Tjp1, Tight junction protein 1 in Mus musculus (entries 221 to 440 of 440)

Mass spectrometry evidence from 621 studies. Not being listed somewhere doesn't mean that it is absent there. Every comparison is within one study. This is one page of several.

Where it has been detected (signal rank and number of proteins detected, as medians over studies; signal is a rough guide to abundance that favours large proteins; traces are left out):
  MII oocytes: no. 2200 of 5200 (2 studies, 2000 to 2500)
  spleen: no. 2700 of 7500 (9 studies, middle half 1200 to 2900)
  neuroblastoma tumor: no. 3000 of 8200 (2 studies, 2800 to 3200)
  aorta: no. 2200 of 4400 (3 studies, 1300 to 2700)
  spinal cord: no. 2000 of 3400 (4 studies, 1200 to 2200)
  hypothalamus: no. 2800 of 6300 (5 studies, 1500 to 3200)
  dentate gyrus: no. 2500 of 4700 (1 study)
  Y1 cells: no. 2200 of 3400 (1 study)
  inhibitory forebrain neurons: no. 2300 of 3800 (1 study)
  calvarial osteoblasts: no. 2600 of 4800 (1 study)
  bone marrow-derived macrophages: no. 2600 of 4900 (2 studies, 260 to 5000)
  midbrain: no. 2800 of 5100 (1 study)
  cortex: no. 3300 of 5400 (2 studies, 2100 to 4600)
  cytotoxic T cells: no. 3600 of 6000 (1 study)
  hippocampal graft (Homo sapiens with Mus musculus): no. 4100 of 7600 (1 study)
  bone marrow: no. 4500 of 7600 (2 studies, 3700 to 5300)
  splenic red pulp macrophages: no. 4200 of 6400 (1 study)
  thymus: no. 4700 of 7900 (2 studies, 4400 to 5000)
  spinal cord macrophages: no. 5700 of 8400 (1 study)

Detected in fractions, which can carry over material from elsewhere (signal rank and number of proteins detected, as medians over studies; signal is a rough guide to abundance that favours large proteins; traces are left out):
  spinal cord, insoluble fraction: no. 170 of 3800 (1 study)
  epiblast stem cells, chromatin: no. 180 of 4000 (1 study)
  iKras PDAC cells, RNA-bound proteins (OOPS interface): no. 130 of 2200 (1 study)
  lung, integral membranes: no. 150 of 2200 (1 study)
  lung, insoluble fraction: no. 150 of 2000 (1 study)
  embryonic stem cells, mitotic chromosomes: no. 190 of 3100 (1 study)
  lung, soluble fraction: no. 150 of 1900 (1 study)
  lung, nuclear extract: no. 380 of 7400 (1 study)
  cerebral cortex, synaptoneurosomes: no. 450 of 8600 (1 study)
  brain, membranes: no. 370 of 3900 (3 studies, 340 to 960)
  retina outer nuclear layer, outer nuclear layer: no. 370 of 3200 (1 study)
  E0771 LM2 cells, plasma membrane: no. 390 of 3300 (1 study)
  brain, RNA-bound proteins (XRNAX): no. 180 of 670 (1 study)
  small intestinal epithelial cells, membranes: no. 560 of 6400 (1 study)
  embryonic stem cells, nuclear extract: no. 400 of 3200 (2 studies, 240 to 570)
  early differentiated embryonic stem cells, chromatin: no. 460 of 4200 (1 study)
  astrocytes, culture medium: no. 430 of 3400 (1 study)
  GT1-7 cells, mitochondria: no. 450 of 3400 (1 study)
  prostate dorsolateral lobe, extracellular matrix: no. 280 of 1200 (1 study)
  liver, extracellular matrix: no. 430 of 2800 (1 study)
  pancreatic cancer cells, culture medium: no. 440 of 2800 (1 study)
  pancreas, soluble fraction: no. 530 of 4000 (1 study)
  stem cells, chromatin: no. 570 of 4600 (1 study)
  dermal microvascular endothelial cells, extracellular vesicles: no. 500 of 3300 (1 study)
  heart, membranes: no. 640 of 4900 (1 study)
  iKras PDAC cells, OOPS organic phase: no. 480 of 2600 (1 study)
  brown adipose tissue, mitochondria: no. 650 of 4300 (1 study)
  brain endothelial cells, extracellular vesicles: no. 770 of 4900 (1 study)
  heart left ventricle, soluble fraction: no. 680 of 3800 (1 study)
  embryonic fibroblasts, chromatin gradient fraction 4: no. 490 of 1900 (1 study)
  pluripotent stem cells, chromatin: no. 850 of 5600 (1 study)
  intestinal organoids, mitochondria: no. 600 of 2700 (1 study)
  cerebral cortex, synaptosomes: no. 820 of 4800 (1 study)
  hippocampus, synaptosomes: no. 840 of 4800 (1 study)
  heart, decellularized extracellular matrix: no. 620 of 2600 (1 study)
  primary myoblasts, cytoplasm: no. 800 of 3800 (1 study)
  embryonic stem cells, nucleus: no. 850 of 4200 (3 studies, 250 to 1200)
  liver, nuclear extract: no. 1100 of 6500 (1 study)
  brain, synaptoneurosomes: no. 900 of 4300 (1 study)
  embryonic stem cells, chromatin: no. 820 of 3500 (5 studies, 540 to 1900)
  small intestinal epithelial cells, cytosol: no. 980 of 4900 (1 study)
  lung, extracellular vesicles: no. 860 of 3600 (1 study)
  brain, synaptic vesicles: no. 820 of 3100 (1 study)
  striatum, synaptic membranes: no. 800 of 3000 (1 study)
  brain and spinal cord, myelin: no. 1000 of 4400 (1 study)
  mesothelial cells, cytosol: no. 1000 of 4200 (1 study)
  gonadal white adipocytes, culture medium: no. 1400 of 6900 (1 study)
  kidney, nuclear extract: no. 1500 of 7200 (1 study)
  C2C12 cells, nucleus: no. 1300 of 5800 (1 study)
  liver, post-nuclear supernatant: no. 1100 of 3800 (1 study)
  bone marrow, membranes: no. 2100 of 8900 (1 study)
  C2C12 cells, cytoplasm: no. 1900 of 6900 (1 study)
  brain microvessels, microvascular fragments: no. 2400 of 9100 (1 study)
  striatum, synaptosomes: no. 2300 of 7800 (1 study)

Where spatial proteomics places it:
  actin-binding proteins: cortical neurons

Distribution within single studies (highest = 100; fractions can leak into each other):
  podocytes 100, glomerular endothelial cells 45, mesangial cells 31
  lung 100, spleen 2
  blastocyst 100, morula 43, 8-cell embryo 34, late 2-cell embryo 31, down to late 1-cell embryo 27
  microglia 100, cultured microglia 78
  lung 100, liver 32, small intestine 27, kidney 26, down to bone marrow 5
  sciatic nerve 100, paw skin 92, dorsal root ganglion 54, dorsal spinal cord 47
  fractions of neural stem cells: nucleus 100, whole 51, cytosol 41
  fractions of 4T1 cells: blebbisomes 100, motile vesicles 90, small extracellular vesicles 58, large extracellular vesicles 54, down to 2800 g pellet 37

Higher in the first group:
  Compound 27 Elovl1 inhibitor (5 days) vs vehicle, in cytoplasmic fraction of bone marrow cells from INR leukemic mice co-cultured with bone marrow endothelial cells: 1.8× (n=3)
  Dot1l knockout vs wild type, in mouse CD8 T cells activated and expanded in culture for 8 days: 3.2× (n=4)
  SGC-0946 vs DMSO, in mouse CD8 T cells activated and expanded in culture for 8 days: 2.2× (n=4)
  neonatal vs normal-hearing adult, in cochleae of male BALB/c mice vs cochleae of adult male BALB/c mice: 2.2× (n=3)
  DSS colitis day 80 vs healthy, in decellularized extracellular matrix of colon from mice: 7.6× (n=5)
  lysolecithin lesion at 7 dpi vs no injection, in corpus callosum of mice: 1.6× (n=4)
  lysolecithin lesion at 14 dpi vs no injection, in corpus callosum of mice: 1.5× (n=5)
  48 h of epiblast-like cell induction vs untreated, in mouse embryonic stem cells (E14TG2a) differentiated towards epiblast-like cells: 1.5× (n=4)
  72 h of epiblast-like cell induction vs untreated, in mouse embryonic stem cells (E14TG2a) differentiated towards epiblast-like cells: 1.8× (n=4)
  serum/LIF steady state vs 2iL ground state, in mouse E14Tg2a embryonic stem cells: 2.2× (n=3)
  epiblast-like stem cells (72 h) vs 2iL ground state, in mouse E14Tg2a embryonic stem cells: 1.9× (n=3)
  2iL to serum/LIF for 1 day vs 2iL, in mouse E14Tg2a embryonic stem cells: 1.9× (n=3)
  2iL to serum/LIF for 3 days vs 2iL, in mouse E14Tg2a embryonic stem cells: 1.8× (n=3)
  2iL to serum/LIF for 7 days vs 2iL, in mouse E14Tg2a embryonic stem cells: 1.9× (n=3)
  high-fat diet-induced obesity vs chow-fed control, in inguinal white adipose tissue of adult male C57BL/6J mice: 1.6× (n=5)
  unilateral ureteral obstruction vs sham operation, in kidney of adult mice: 9.7× (n=5)
  Pkd1nl/nl vs wild type, in extracted fraction of kidneys from mice: 3.3× (n=4)
  RNF185 shRNA knockdown vs empty pLKO vector control, in mouse prostate cancer MPC3 cells: 1.6× (n=3)
  Maea conditional knockout vs wild type, in sorted blood reticulocytes of mice: 1.7× (n=3)
  Ube2h conditional knockout vs wild type, in sorted blood reticulocytes of mice: 2.4× (n=3)
  Ypel5 conditional knockout vs wild type, in sorted blood reticulocytes of mice: 1.7× (n=3)
  Ube2h conditional knockout (Vav1-Cre) vs wild type, in sorted blood reticulocytes of mice: 4.1× (n=3)
  Maea conditional knockout (Vav1-Cre) vs wild type, in sorted blood reticulocytes of mice: 5.5× (n=2)
  AdipoR1 knockout vs wild type, in neural retina of mice: 1.6× (n=6)
  hypoxia vs normoxia, wild type, in murine T cells: 4.7× (n=4)

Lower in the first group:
  Usp30 knockout vs wild type, IL-2 maintained, in in vitro activated cytotoxic T lymphocytes from mouse, maintained in IL-2: 3.7× (n=4)
  Usp30 knockout vs wild type, both restimulated with anti-CD3 for 4.5 h, in in vitro activated cytotoxic T lymphocytes from mouse, maintained in IL-2: 2.7× (n=4)
  Clpp knockout plus Lonp1 knockdown vs control, in immortalized mouse embryonic fibroblasts: 1.5× (n=3)
  72 h vs 0 h, in mouse embryonic stem cell-derived gastruloids: 1.6× (n=3)
  medium from Atg7 knockout adipocytes vs medium from wild type adipocytes, both on high-fat diet, in medium conditioned for 24 h by gonadal white adipose tissue adipocytes from high-fat-diet-fed mice: 4× (n=4)
  Sindbis-eGFP vector (72 h) vs PBS injection, in organotypic hippocampal slice cultures from C57BL/6 mouse pups: 2.3× (n=6)
  4 weeks vs 1 week of age, in kidney of C57BL/6J mice: 1.6× (n=10)
  K6W-Ub transgenic vs wild type, at postnatal day 1, in whole lenses of postnatal day 1 C57BL/6J mice: 1.4× (n=3)
  Slc6a6 (TauT) knockout vs wild type, in Lin-negative leukemia stem cells sorted from spleens of leukemic mice: 3.7× (n=5)
  bleomycin vs saline, in Vcan heterozygous mice, in lung tissue of mice: 2.1× (n=3)
  bleomycin (21 days) vs PBS, in wild type, in lung of adult C57BL/6J mice: 1.4× (n=3)
  day 21 vs day 7 of osteogenic differentiation, in matrix vesicles isolated from extracellular matrix of MC3T3-E1 mouse osteoblast cultures: 1.7× (n=3)
  APP NL-G-F knock-in vs wild type, 12 months old, in CD11b-positive microglia isolated from cerebrum of mice: 2× (n=3)
  monocytic MDSC vs TAM, in purified monocytic myeloid-derived suppressor cells differentiated ex vivo from bone marrow of C57BL/6 mice vs ex vivo differentiated bone marrow-derived myeloid cells of C57BL/6 mice cultured in B16F0-MCSF conditioned medium: 2.4× (n=3)
  E15.5 vs E14, in neocortex lysate of CD-1 mice: 2× (n=3)
  valinomycin with oleic acid vs valinomycin alone, in mouse NIH-3T3 fibroblasts: 2.1× (n=3)
  metaphase I vs germinal vesicle stage, in fully grown oocytes of adult mice: 12× (n=2)
  4 weeks vs 1 week of age, in spleen of C57BL/6J mice: 1.7× (n=10)
  corneal abrasion (18 h) vs basal, in Pax6+/+ mice, in tears of adult female mice: 1.8× (n=5)
  corneal abrasion (18 h) vs basal, in Pax6+/- mutant mice, in tears of adult female mice: 1.8× (n=5)
  corneal abrasion (18 h) vs basal, in Pax6+/+ mice, in tears of adult male mice: 1.6× (n=5)
  corneal abrasion (18 h) vs basal, in Pax6+/- mutant mice, in tears of adult male mice: 2.4× (n=5)

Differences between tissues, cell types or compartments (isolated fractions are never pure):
  MoVes vs small EVs, in extracellular vesicles from mouse 4T1 breast cancer cells: 1.7× higher (n=3)
  brain capillary fraction vs whole brain lysate, in Mus musculus: 9.3× higher (n=4)
  isolated brain endothelial cells vs full brain tissue, in Mus musculus: 31× higher (n=4)
  GFP-positive interneurons vs GFP-negative cells, both from sham mice, in Mus musculus: 2× lower (n=6)
  GFP-positive interneurons vs GFP-negative cells, both sham, in Mus musculus: 3.5× lower (n=6)
  nuclear extract vs cytosolic fraction, in fractions of E14 mouse embryonic stem cells: 8.9× higher (n=2)
  lung vs kidney, in Mus musculus: quantified only in lung (n=3)
  lung vs liver, in Mus musculus membranes: 41× higher (n=3)
  lung vs liver, ZT7, in Mus musculus nuclear extract: 2.8× higher (n=3)
  lung vs liver, ZT10, in Mus musculus nuclear extract: 7.4× higher (n=3)
  nucleus vs whole cell input, in mouse neural stem cells: 2× higher (n=4)
  nucleus vs cytosol, in mouse neural stem cells: 2.4× higher (n=4)
  podocytes vs endothelial cells, in Mus musculus: 2.2× higher (n=5)
  outer nuclear layer vs photoreceptor segments, in control mice, in Mus musculus: 6.8× higher (n=6)

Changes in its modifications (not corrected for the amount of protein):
  S1051 phosphorylation (P39447): 32 °C vs 37 °C, both in 350 mOsm/l medium, in quiescent primary lung fibroblasts from mice, grown to confluence in culture: 1.7× lower (n=2)
  S125 phosphorylation (P39447): 9 µM SP600125 (24 h) vs vehicle, in immortalised PER2::LUC mouse embryonic fibroblasts: 2.7× higher (n=4)
  S125 phosphorylation (P39447): Fgfr2 lacking exon 18 overexpression vs GFP, in mouse NMuMG mammary epithelial cells stably expressing the indicated construct: 1.8× lower (n=4)
  S125 phosphorylation (P39447): Fgfr2 lacking exon 18 fused to Bicc1 vs full-length Fgfr2 fused to Bicc1, in mouse NMuMG mammary epithelial cells stably expressing the indicated construct: 1.8× lower (n=3)
  S125 and/or S131 phosphorylation (P39447): hepatocyte-specific Lkb1 knockout vs wild type, refed state, in liver of adult male mice refed for 4 h after an 18 h fast: 4.7× higher (n=3)
  S131 phosphorylation (P39447): P301S (PS19) tauopathy model vs wild type, in brain (anterior left hemisphere) of mice: 1.6× lower (n=4)
  S131 phosphorylation (P39447): Fgfr2 lacking exon 18 overexpression vs GFP, in mouse NMuMG mammary epithelial cells stably expressing the indicated construct: 1.8× lower (n=4)
  S131 phosphorylation (P39447): Fgfr2 lacking exon 18 vs full-length Fgfr2, in mouse NMuMG mammary epithelial cells stably expressing the indicated construct: 1.5× lower (n=4)
  S131 phosphorylation (P39447): Fgfr2 lacking exon 18 fused to Bicc1 vs full-length Fgfr2 fused to Bicc1, in mouse NMuMG mammary epithelial cells stably expressing the indicated construct: 1.6× lower (n=3)
  S1411 phosphorylation (P39447): day 3 vs day 1 after plating, Erk1 R84H, in mouse NIH3T3 cell clones stably expressing human Erk1: 3.3× lower (n=3)
  S1411 phosphorylation (P39447): BVD-523 vs no inhibitor, Erk1 R84S, day 3, in mouse NIH3T3 cell clones stably expressing human Erk1: 3.5× lower (n=3)
  S1500 phosphorylation (P39447): 32 °C vs 37 °C, both in 350 mOsm/l medium, in quiescent primary lung fibroblasts from mice, grown to confluence in culture: 2.3× lower (n=2)
  S1614 phosphorylation (P39447): insulin (100 nM, 10 min) vs no insulin, in dexamethasone-treated cells, in mouse 3T3-L1 adipocytes differentiated in culture: 1.7× higher (n=4)
  S1614 phosphorylation (P39447): insulin (100 nM, 10 min) vs no insulin, in MPQ-treated cells, in mouse 3T3-L1 adipocytes differentiated in culture: 1.9× higher (n=4)
  S1614 phosphorylation (P39447): 4OHT induction of cRAF-ErT2 (2 h) vs non-induced, both with DMSO, in Erk1-knockout, Erk2-null mouse embryonic stem cells expressing analogue-sensitive Erk2 Q103A and inducible cRAF-ErT2: 1.4× higher (n=3)
  S166 and/or S168 phosphorylation (P39447): full-length Fgfr2 overexpression vs GFP, in mouse NMuMG mammary epithelial cells stably expressing the indicated construct: 2× lower (n=4)
  S166 and/or S168 phosphorylation (P39447): Fgfr2 lacking exon 18 overexpression vs GFP, in mouse NMuMG mammary epithelial cells stably expressing the indicated construct: 3.3× lower (n=4)
  S166 and/or S168 phosphorylation (P39447): Fgfr2 lacking exon 18 vs full-length Fgfr2, in mouse NMuMG mammary epithelial cells stably expressing the indicated construct: 1.7× lower (n=4)
  S175 phosphorylation (P39447): 32 °C vs 37 °C, both in 350 mOsm/l medium, in quiescent primary lung fibroblasts from mice, grown to confluence in culture: 1.4× lower (n=2)
  S175 phosphorylation (P39447): BVD-523 vs no inhibitor, Erk1 R84S, day 3, in mouse NIH3T3 cell clones stably expressing human Erk1: 3.8× higher (n=3)
  S175 phosphorylation (P39447): Fgfr2 lacking exon 18 overexpression vs GFP, in mouse NMuMG mammary epithelial cells stably expressing the indicated construct: 3.1× lower (n=4)
  S178 and/or T185 phosphorylation (P39447): 32 °C vs 37 °C, both in 350 mOsm/l medium, in quiescent primary lung fibroblasts from mice, grown to confluence in culture: 1.7× lower (n=2)
  S275 phosphorylation (P39447): antimycin A vs untreated, both insulin-stimulated, in mouse 3T3-L1 adipocytes differentiated in culture: 3× lower (n=4)
  S277 phosphorylation (P39447): Fgfr2 lacking exon 18 vs full-length Fgfr2, in mouse NMuMG mammary epithelial cells stably expressing the indicated construct: quantified only in Fgfr2-FL (n=4)
  S280 and/or S284 phosphorylation (P39447): Fgfr2 lacking exon 18 overexpression vs GFP, in mouse NMuMG mammary epithelial cells stably expressing the indicated construct: quantified only in GFP control (n=4)
  S280 and/or S284 phosphorylation (P39447): Fgfr2 lacking exon 18 vs full-length Fgfr2, in mouse NMuMG mammary epithelial cells stably expressing the indicated construct: quantified only in Fgfr2-FL (n=4)
  S284 phosphorylation (P39447): 72 h of epiblast-like cell induction vs untreated, in mouse embryonic stem cells (E14TG2a) differentiated towards epiblast-like cells: 3.3× higher (n=4)
  S297 phosphorylation (P39447): day 3 vs day 1 after plating, Erk1 R84H, in mouse NIH3T3 cell clones stably expressing human Erk1: 3.1× higher (n=3)
  S300 phosphorylation (P39447): day 3 vs day 1 after plating, Erk1 R84H, in mouse NIH3T3 cell clones stably expressing human Erk1: 3.5× higher (n=3)
  S313 and/or S315 phosphorylation (P39447): 4OHT induction of cRAF-ErT2 (2 h) vs non-induced, both with DMSO, in Erk1-knockout, Erk2-null mouse embryonic stem cells expressing analogue-sensitive Erk2 Q103A and inducible cRAF-ErT2: 1.8× lower (n=3)
  S337 phosphorylation (P39447): day 3 vs day 1 after plating, Erk1 R84H, in mouse NIH3T3 cell clones stably expressing human Erk1: 2.2× higher (n=3)
  S337 phosphorylation (P39447): day 3 vs day 1 after plating, Erk1 R84S, in mouse NIH3T3 cell clones stably expressing human Erk1: 2.8× higher (n=3)
  S617 phosphorylation (P39447): 32 °C vs 37 °C, both in 350 mOsm/l medium, in quiescent primary lung fibroblasts from mice, grown to confluence in culture: 1.4× higher (n=2)
  S617 phosphorylation (P39447): Fgfr2 lacking exon 18 overexpression vs GFP, in mouse NMuMG mammary epithelial cells stably expressing the indicated construct: 1.9× lower (n=4)
  S617 phosphorylation (P39447): Fgfr2 lacking exon 18 vs full-length Fgfr2, in mouse NMuMG mammary epithelial cells stably expressing the indicated construct: 1.5× lower (n=4)
  S821 and/or S824 phosphorylation (P39447): Fgfr2 lacking exon 18 overexpression vs GFP, in mouse NMuMG mammary epithelial cells stably expressing the indicated construct: quantified only in GFP control (n=4)
  S841 phosphorylation (P39447): 32 °C vs 37 °C, both in 350 mOsm/l medium, in quiescent primary lung fibroblasts from mice, grown to confluence in culture: 1.3× higher (n=2)
  S899 phosphorylation (P39447): insulin (100 nM, 10 min) vs no insulin, in TNF-treated cells, in mouse 3T3-L1 adipocytes differentiated in culture: 11× higher (n=4)
  S912 phosphorylation (P39447): BCNU and auranofin (2 h) vs untreated, both without insulin, in 3T3-L1 adipocytes differentiated in culture from fibroblasts: 2.4× lower (n=4)
  S912 phosphorylation (P39447): chronic insulin vs untreated, both insulin-stimulated, in mouse 3T3-L1 adipocytes differentiated in culture: 1.9× higher (n=4)
  S912 phosphorylation (UID14529): 1 Gy X-rays vs unirradiated, 4 h after irradiation, in mouse IB10 embryonic stem cells: 1.7× lower (n=6)
  S912 phosphorylation (P39447): 32 °C vs 37 °C, both in 350 mOsm/l medium, in quiescent primary lung fibroblasts from mice, grown to confluence in culture: 1.5× higher (n=2)
  S912 phosphorylation (P39447): full-length Fgfr2 overexpression vs GFP, in mouse NMuMG mammary epithelial cells stably expressing the indicated construct: 1.7× lower (n=4)
  S912 phosphorylation (P39447): Fgfr2 lacking exon 18 overexpression vs GFP, in mouse NMuMG mammary epithelial cells stably expressing the indicated construct: 3.8× lower (n=4)
  S912 phosphorylation (P39447): Fgfr2 lacking exon 18 vs full-length Fgfr2, in mouse NMuMG mammary epithelial cells stably expressing the indicated construct: 2.3× lower (n=4)
  S912 phosphorylation (P39447): Fgfr2 lacking exon 18 fused to Bicc1 vs full-length Fgfr2 fused to Bicc1, in mouse NMuMG mammary epithelial cells stably expressing the indicated construct: 1.7× lower (n=3)
  T354 phosphorylation (P39447): HBSS starvation (1 h) vs fed DMEM, in ULK1-re-expressing cells, in ULK1/ULK2 double knockout mouse embryonic fibroblasts: 1.9× lower (n=5)
  T354 phosphorylation (P39447): day 3 vs day 1 after plating, Erk1 R84H, in mouse NIH3T3 cell clones stably expressing human Erk1: 3× lower (n=3)
  T379 phosphorylation (P39447): 72 h of epiblast-like cell induction vs untreated, in mouse embryonic stem cells (E14TG2a) differentiated towards epiblast-like cells: 2.3× higher (n=4)
  T379 phosphorylation (P39447): pilocarpine-induced status epilepticus vs mock treatment, both 4 h after, diazepam given to both, in hippocampus of adult male C57BL/6N mice: 1.7× higher (n=4)
  T379 phosphorylation (P39447): p38a deletion (4-hydroxytamoxifen) vs ethanol vehicle, in mouse mammary tumour cells with a conditional p38a (Mapk14) allele, SILAC-labelled cultures, phosphopeptide-enriched: 3.1× higher (n=7)
  Y1003 phosphotyrosine (P39447): Fgfr2 lacking exon 18 vs full-length Fgfr2, in mouse NMuMG mammary epithelial cells stably expressing the indicated construct: quantified only in Fgfr2-FL (n=3)
  Y1039 phosphotyrosine (P39447): Fgfr2 lacking exon 18 vs full-length Fgfr2, in mouse NMuMG mammary epithelial cells stably expressing the indicated construct: 2.3× lower (n=3)
  Y1061 phosphotyrosine (P39447): Fgfr2 lacking exon 18 vs full-length Fgfr2, in mouse NMuMG mammary epithelial cells stably expressing the indicated construct: 4.8× lower (n=3)
  Y1066 phosphotyrosine (P39447): Fgfr2 lacking exon 18 vs full-length Fgfr2, in mouse NMuMG mammary epithelial cells stably expressing the indicated construct: 2.6× lower (n=3)
  Y1100 phosphotyrosine (P39447): Fgfr2 lacking exon 18 vs full-length Fgfr2, in mouse NMuMG mammary epithelial cells stably expressing the indicated construct: 3.7× lower (n=3)
  Y1145 phosphotyrosine (P39447): Fgfr2 lacking exon 18 vs full-length Fgfr2, in mouse NMuMG mammary epithelial cells stably expressing the indicated construct: 7.1× lower (n=3)
  Y1164 phosphotyrosine (P39447): Fgfr2 lacking exon 18 vs full-length Fgfr2, in mouse NMuMG mammary epithelial cells stably expressing the indicated construct: 6.6× lower (n=3)
  Y1170 phosphotyrosine (P39447): Fgfr2 lacking exon 18 vs full-length Fgfr2, in mouse NMuMG mammary epithelial cells stably expressing the indicated construct: 1.9× lower (n=3)
  Y1177 phosphotyrosine (P39447): Fgfr2 lacking exon 18 vs full-length Fgfr2, in mouse NMuMG mammary epithelial cells stably expressing the indicated construct: 2.6× lower (n=3)
  Y1194 phosphotyrosine (P39447): Fgfr2 lacking exon 18 vs full-length Fgfr2, in mouse NMuMG mammary epithelial cells stably expressing the indicated construct: 1.9× higher (n=3)
  Y1345 phosphotyrosine (P39447): Fgfr2 lacking exon 18 vs full-length Fgfr2, in mouse NMuMG mammary epithelial cells stably expressing the indicated construct: quantified only in Fgfr2-FL (n=3)
  Y1353 phosphotyrosine (P39447): Fgfr2 lacking exon 18 vs full-length Fgfr2, in mouse NMuMG mammary epithelial cells stably expressing the indicated construct: 2.3× lower (n=3)
  Y1354 phosphotyrosine (P39447): Fgfr2 lacking exon 18 vs full-length Fgfr2, in mouse NMuMG mammary epithelial cells stably expressing the indicated construct: 1.9× lower (n=3)
  Y1360 phosphotyrosine (P39447): Fgfr2 lacking exon 18 vs full-length Fgfr2, in mouse NMuMG mammary epithelial cells stably expressing the indicated construct: 1.9× lower (n=3)
  Y1521 phosphorylation (P39447): 450 mOsm/l medium vs 350 mOsm/l control, both at 37 °C, in quiescent primary lung fibroblasts from mice, grown to confluence in culture: 2× higher (n=2)
  Y1521 phosphotyrosine (P39447): Fgfr2 lacking exon 18 vs full-length Fgfr2, in mouse NMuMG mammary epithelial cells stably expressing the indicated construct: 5.6× lower (n=3)
  Y1529 phosphotyrosine (P39447): Fgfr2 lacking exon 18 vs full-length Fgfr2, in mouse NMuMG mammary epithelial cells stably expressing the indicated construct: 2× lower (n=3)
  Y198 phosphotyrosine (P39447): Fgfr2 lacking exon 18 vs full-length Fgfr2, in mouse NMuMG mammary epithelial cells stably expressing the indicated construct: 3.7× lower (n=3)
  Y389 phosphorylation (P39447): insulin (100 nM, 10 min) vs no insulin, in control cells, in mouse 3T3-L1 adipocytes differentiated in culture: 4.3× higher (n=6)
  Y389 phosphorylation (P39447): insulin (100 nM, 10 min) vs no insulin, in MPQ-treated cells, in mouse 3T3-L1 adipocytes differentiated in culture: 2.9× higher (n=4)
  Y389 phosphorylation (P39447): chronic insulin vs untreated, both insulin-stimulated, in mouse 3T3-L1 adipocytes differentiated in culture: 2.2× lower (n=4)
  Y898 phosphorylation (P39447): insulin (100 nM, 10 min) vs no insulin, in control cells, in mouse 3T3-L1 adipocytes differentiated in culture: 3.6× higher (n=6)
  Y898 phosphorylation (P39447): insulin (100 nM, 10 min) vs no insulin, in chronic insulin-treated cells, in mouse 3T3-L1 adipocytes differentiated in culture: 5.9× higher (n=4)
  Y898 phosphorylation (P39447): insulin (100 nM, 10 min) vs no insulin, in dexamethasone-treated cells, in mouse 3T3-L1 adipocytes differentiated in culture: 9.5× higher (n=4)
  Y898 phosphorylation (P39447): insulin (100 nM, 10 min) vs no insulin, in MPQ-treated cells, in mouse 3T3-L1 adipocytes differentiated in culture: 12× higher (n=4)
  Y898 phosphorylation (P39447): insulin (100 nM, 10 min) vs no insulin, in antimycin A-treated cells, in mouse 3T3-L1 adipocytes differentiated in culture: 11× higher (n=4)